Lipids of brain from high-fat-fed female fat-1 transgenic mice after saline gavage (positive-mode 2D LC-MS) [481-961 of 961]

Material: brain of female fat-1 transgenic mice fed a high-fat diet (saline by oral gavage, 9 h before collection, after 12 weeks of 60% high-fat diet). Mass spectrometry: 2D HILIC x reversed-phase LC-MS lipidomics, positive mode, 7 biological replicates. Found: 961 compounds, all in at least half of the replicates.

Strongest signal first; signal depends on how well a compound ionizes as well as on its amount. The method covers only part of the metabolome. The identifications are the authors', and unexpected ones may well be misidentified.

Rank	Metabolite
481	PC 34:1
482	PA 50:4
483	PS 20:1_22:6
484	PC O-41:12
485	PC O-38:10
486	AHexCer (O-16:0)18:1;O2/23:0;O
487	PE O-42:6
488	PA 50:0
489	Cer 18:1;O2/23:0;O
490	TG 15:0_16:0_16:0
491	PE 18:0_22:3
492	PE 18:0_24:6
493	MG O-13:0
494	LPE 22:1
495	TG 17:0_18:0_18:0
496	PC 27:2;CHO
497	PE 18:0_18:3
498	PC 44:5
499	PC O-18:4_18:0
500	SHexCer 37:5;O2
501	CerPI 35:6;O2
502	HexCer 20:2;O2/24:2;O
503	DG 20:1_20:3
504	Cer 18:1;O2/16:0
505	TG 16:0_17:0_18:0
506	PE 46:13
507	SHexCer 37:6;O2
508	LPE 19:1
509	PC 35:4;COOH
510	PC 18:0_17:2COOH
511	Hex2Cer 18:1;O2/18:0
512	DG O-43:13
513	MG 18:2
514	PE 19:1_18:1
515	PFAA 18:0
516	PE 19:0_20:4
517	PC O-36:3
518	TG 14:0_16:1_18:1
519	DG 18:0_18:3
520	PC 21:0;COOH
521	PC 43:2
522	TG 22:6_36:4
523	PE 22:5_22:6
524	PE 24:6_16:0
525	PC 44:4
526	TG 18:1_18:1_20:1
527	PE 17:1_18:1
528	PE P-18:1_22:4
529	PFAA 17:0
530	SHexCer 37:3;O2
531	PC 28:0
532	HexCer 18:1;O2/22:2
533	DG 18:1_22:5
534	PI 40:5
535	PFAA 16:1
536	PA 50:1
537	CerPI 28:4;O2
538	SM 18:1;O2/24:4
539	PE 22:4_18:0
540	PC 18:0_24:5
541	TG 15:0_16:0_18:0
542	PC 16:0_18:3
543	PE O-43:13
544	CL 36:4_36:4
545	PE P-18:2_20:4
546	PE 16:0_9:1COOH
547	NAE 20:0
548	PG 20:4_16:0
549	PE 4:0CHO_18:0
550	PC 36:3;CHO
551	PI O-32:1
552	TG 18:1_20:3_22:6
553	HexCer 18:1;O2/25:1
554	SHexCer 37:4;O2
555	PC O-45:13
556	TG O-51:15
557	PC 15:1_19:0;COOH
558	PC 43:1
559	Cer 18:0;O2/22:0;O
560	SM 18:2;O2/16:0
561	PC 37:2
562	HexCer 18:1;O2/21:1
563	HexCer 18:0;O2/26:1;O
564	TG O-30:3_3:0_3:0
565	PE P-16:0_20:5
566	CAR 20:1
567	DG 18:0_20:4
568	PC 5:0;COOH_28:2
569	TG 16:0_22:6_22:6
570	PC 23:0_18:1
571	PC 16:0_22:5COOH
572	PC 38:3;COOH
573	TG 18:1_18:1_22:4
574	DG 16:0_18:3
575	PE P-18:2_22:6
576	TG O-13:0_3:0_22:6
577	LPE P-16:0
578	PE P-19:0_20:4
579	PC P-36:9
580	PC 36:3;COOH
581	PC 18:0_6:0;COOH
582	CerPI 40:2;O2
583	PC 15:0_21:0;COOH
584	CerPI 40:5;O2
585	CerPI 39:1;O2
586	OAHFA 54:13
587	PE 18:1_18:2
588	PA 44:4
589	PC 39:4
590	DG 42:5
591	PC 17:0_18:2
592	MGDG 16:0_16:1
593	PC O-34:2
594	Cer 18:0;O2/24:1
595	PE 20:4_18:2
596	SM 40:1;O2
597	TG 16:0_18:1_24:6
598	PC 33:2;COOH
599	PC 15:0_18:2
600	TG 14:0_16:0_18:1
601	TG 16:0_18:1_20:4
602	PC 42:0
603	LPC 24:0
604	Cer 17:1;O2/22:0
605	PC 16:0_20:3COOH
606	CerPI 37:0;O2
607	PI O-14:0_16:0
608	PC 18:0_22:5;CHO
609	LPE 18:2
610	TG 49:6;COOH
611	Cer 20:0;O2/18:0
612	PI 40:4
613	PC 35:2;COOH
614	PC 2:0_21:0;COOH
615	HexCer 18:0;O2/26:2;O
616	OAHFA 56:13
617	TG O-47:14
618	PE P-41:12
619	LPE P-18:0
620	PC 32:3
621	PS 18:1_19:0
622	SM 42:2;O3
623	PE 22:5COOH_18:0
624	LPE 24:4
625	PC 35:2
626	SM 16:1;O2/16:0
627	PE 22:6_20:3
628	PC 42:9
629	PG O-30:2_16:0
630	PC 42:4
631	PC P-43:13
632	PFAA 20:1
633	PE 22:4_18:1
634	PC O-42:5
635	MGDG 14:0_16:0
636	TG P-65:20
637	PA O-36:6
638	SM 34:0;O3
639	SM 36:1;O3
640	Cer 18:1;O2/23:0
641	HexCer 18:0;O2/20:0
642	PC 7:0;COOH_18:0
643	TG O-57:11
644	NAE 18:1
645	PC 38:5;CHO
646	Cer 42:4;O2
647	NAE 24:0
648	PC 36:6
649	Cer 18:2;O2/22:0
650	Cer 16:0;O2/18:0
651	HexCer 36:4;O2
652	SM 41:4;O2
653	PI 20:3_18:0
654	PC 32:2
655	PC 44:12
656	TG 16:0_20:4_22:6
657	TG 18:0_18:1_20:1
658	LPC 20:0
659	PC 52:4
660	PC 38:7;COOH
661	CL 36:4_38:6
662	CAR 18:2
663	LPC 26:0
664	PC 18:0_20:3CHO
665	PC O-43:12
666	HexCer 20:2;O3
667	CAR 23:3
668	TG 18:1_22:5_22:6
669	PC 16:1_22:4COOH
670	PC 54:5
671	DG 18:1_24:5
672	PC 16:0_22:5CHO
673	Sphinganine
674	PI 18:1_18:1
675	Hex3Cer 24:1;O2
676	HexCer 41:4;O2
677	PC 36:1;COOH
678	SL O-34:1
679	PC 19:1_22:6
680	TG 16:0_17:1_18:1
681	PI 40:9
682	PC 37:4
683	TG 18:3_32:0
684	PI 36:4
685	SM 42:4;O2
686	NAE 19:1
687	TG 17:0_18:1_18:2
688	PC 39:5
689	PC 34:1;CHO
690	PE 18:0_7:1CHO
691	MG 16:0
692	PC 27:3;CHO
693	LPC 22:0
694	PC 16:0_18:1COOH
695	TG O-43:13
696	PE 44:10
697	DG 42:4
698	PC 35:3;COOH
699	CL 34:3_36:3
700	PS 16:0_20:3
701	PC 15:1_21:0;COOH
702	MG O-15:2
703	PE 16:0_20:5
704	PC 26:2;CHO
705	PE 16:0_17:1
706	NAE 19:3
707	SM 18:1;O2/24:1;O
708	HexCer 17:1;O3
709	PE 49:15
710	DG 18:0_22:6
711	PC 18:0_20:3COOH
712	PS 22:5_22:6
713	PC 29:2;COOH
714	PC 37:5
715	PS 42:9
716	TG 18:1_20:4_22:4
717	PE 22:6_24:6
718	DG 16:0_16:1
719	NAE 18:0
720	CAR 13:1
721	PS 20:4_22:6
722	DG O-19:1
723	PC 18:1_22:4;COOH
724	TG 16:0_18:2_22:6
725	TG 14:0_16:0_18:2
726	PC O-40:4
727	MG O-12:0
728	TG O-59:12
729	WE O-21:4
730	WE O-18:3
731	PC 58:6
732	TG 16:1_16:1_18:2
733	LPC 24:1
734	HexCer 18:1;O2/18:1;O
735	PC 37:6
736	WE O-19:3
737	TG 16:0_18:0_18:1
738	PC O-41:11
739	PE 18:0_8:1COOH
740	TG 17:0_18:1_18:1
741	TG 14:0_16:0_16:0
742	Cer 17:1;O2/24:1
743	Hex3Cer 24:3;O2
744	PC 37:5;COOH
745	PE 16:0_7:1COOH
746	PE 20:3COOH_18:0
747	TG 14:0_16:0_16:1
748	PC 18:1_20:3;COOH
749	Cer 43:4;O2
750	TG 16:0_18:2_18:2
751	PC 5:0;COOH_22:1
752	TG 18:0_18:1_22:4
753	PC 18:0_22:5;COOH
754	TG 18:1_18:2_22:6
755	TG 18:0_18:0_20:4
756	PE 19:1_22:6
757	TG 15:0_16:0_18:1
758	PC 30:3;CHO
759	TG 16:0_17:0_18:1
760	PC 54:4
761	PC O-16:3_18:0
762	SM 17:1;O2/16:0
763	PC 38:5;COOH
764	PC 56:5
765	PE 40:7
766	PC O-37:6
767	SM 40:1;O3
768	PC 34:3
769	LPE 20:5
770	CL 34:3_36:4
771	PE 6:0;COOH_18:0
772	PC O-38:7
773	PE 22:4_16:0
774	CAR 20:0
775	PC O-38:4
776	PC 16:0_20:3CHO
777	SM 36:3;O2
778	Coenzyme Q8
779	TG 48:6;COOH
780	PC 15:0_16:1
781	MG 15:2
782	PE 18:0_6:1CHO
783	PE 4:0CHO_16:0
784	MG O-26:6
785	PG 18:1_22:6
786	PC 34:2
787	PC 44:13
788	WE O-18:2
789	TG 16:0_17:1_18:2
790	PC 42:11
791	PC 39:7
792	MG O-19:2
793	Sphingosine
794	PG 22:6_16:0
795	PC 38:6;CHO
796	NAE 20:5
797	PC O-40:3
798	PC O-20:0_20:4
799	DG 29:7
800	PC O-45:3
801	CAR 15:1
802	DG 17:0_18:1
803	PC 14:0_20:5
804	CAR 25:3
805	LPC 18:0
806	TG 18:1_18:3_20:3
807	PC O-16:0_20:4
808	TG 16:0_18:1_24:1
809	PG 18:1_18:1
810	PC 40:6;COOH
811	TG 17:1_18:1_18:2
812	Cer 18:2;O/22:0
813	PG 46:15
814	PC 37:3
815	DG 22:6_22:6
816	Cer 18:2;O2/16:0
817	TG 16:0_18:1_18:4
818	PE 9:1;COOH_18:1
819	PFAA 17:3
820	PC 33:5;CHO
821	NAE 21:5
822	PC 40:5;COOH
823	PE 22:5COOH_16:0
824	WE O-23:1
825	DG 16:0_20:5
826	TG 14:0_16:1_18:2
827	Cer 24:0;O2
828	PE 22:5CHO_16:0
829	NAE 18:2
830	PC 35:3
831	PC 18:0_20:4;COOH
832	HexCer 25:1;O3
833	SM 44:1;O2
834	Cer 18:0;O2/24:5
835	DG 18:1_24:6
836	PE 16:0_18:3
837	PE 4:0_19:1CHO
838	CAR 24:3
839	PC 18:1_22:5;COOH
840	DG 20:4_22:6
841	NAE 18:3
842	PC 15:0COOH_22:6
843	TG 18:1_22:4_22:6
844	PC 25:1;CHO
845	PE 7:0;CHO_18:0
846	PC 22:0
847	TG 15:0_16:0_18:2
848	PC 13:0_19:0;COOH
849	PE 16:0_6:1CHO
850	PE 17:1_22:6
851	DG O-20:5_18:0
852	PC 36:2;COOH
853	NAE 19:0
854	PC 40:9
855	PC 33:3;COOH
856	DG 12:0_22:6
857	MG 18:1
858	PC 18:0_9:0;CHO
859	NAE 21:0
860	PE 14:0_22:6
861	TG 18:1_20:1_20:2
862	DG 17:1_18:1
863	DG 18:1_18:1
864	PC 36:4;CHO
865	PE P-44:3
866	PE 5:0;CHO_16:0
867	LPC 18:2
868	PE 17:2COOH_18:0
869	PC 14:0_18:2
870	NAE 17:1
871	PC 18:2_22:4;COOH
872	PE 20:4_15:0
873	PE 6:0;COOH_16:0
874	PE 22:5COOH_18:1
875	SM 18:1;O2/16:0
876	SM 44:3;O2
877	PG O-28:0_18:1
878	TG O-57:10
879	NAE 12:0
880	PC 38:4;CHO
881	TG 18:1_20:4_22:6
882	Hex2Cer 18:1;O2/24:1
883	PE 18:0_20:3CHO
884	PC 16:0_18:2CHO
885	DG 18:2_22:6
886	TG 18:1_22:6_22:6
887	PC O-40:8
888	PC 18:3_18:3
889	PA 50:3
890	PA O-40:10
891	TG 12:0_16:0_18:2
892	TG O-18:0_16:0_18:1
893	PC 18:0_20:4CHO
894	PE 20:3COOH_18:1
895	PC 30:1
896	TG 16:0_22:6_24:4
897	PE 38:8
898	PI 20:3_16:0
899	TG O-16:0_16:0_18:1
900	SM 41:3;O2
901	TG 8:0_16:0_16:1
902	NAE 21:1
903	TG O-59:13
904	PC 32:0;CHO
905	TG 5:0_18:1_18:1
906	PC 34:2;COOH
907	TG O-18:1_16:0_18:1
908	Cer 18:0;O2/16:0
909	PC 16:0_20:4CHO
910	PE 15:0_22:6
911	PC O-33:0
912	Cer 16:1;O2/16:0
913	PG O-28:0_16:0
914	TG 18:1_18:1_24:5
915	CL 36:3_36:3
916	TG 18:2_18:2_18:3;O
917	DG O-20:4
918	Cer 18:2;O/24:0
919	PC 18:0_18:2;CHO
920	SM 43:4;O2
921	PE 16:0_5:0CHO
922	TG 16:1_18:2_18:3
923	PC 16:0_22:6;COOH
924	DG 20:5_22:6
925	PG 38:5
926	PE 7:0;COOH_18:0
927	TG O-59:14
928	PI 36:5
929	PE 16:0_8:1COOH
930	PC 28:1;CHO
931	TG 18:1_19:1_18:2
932	SM 54:2;O3
933	TG 16:0_18:2_20:4
934	Cer 29:4;O
935	LPE 17:0
936	PC 29:1;CHO
937	SM 34:2;O3
938	TG 10:0_16:0_18:1
939	PE 20:3CHO_16:0
940	Hex2Cer 18:1;O2/16:0
941	TG 14:0_18:2_22:6
942	PC 14:1_19:0;COOH
943	NAE 19:4
944	PC 40:8;COOH
945	PE 20:3COOH_16:0
946	Cer 17:0;O2/26:1
947	PI 38:4
948	BMP 20:4_22:4
949	TG 8:0_16:0_18:1
950	PE 16:0_22:6CHO
951	PI 20:4_19:0
952	TG 16:1_18:2_22:6
953	TG 18:1_18:1_24:4
954	MG O-18:4
955	BMP 22:4_22:6
956	TG 16:0_18:2_22:6;O
957	DG 14:0_18:2
958	TG O-18:0_16:0_18:0
959	PC 16:0_15:1COOH
960	Hex2Cer 28:2;O2
961	TG 34:1_20:6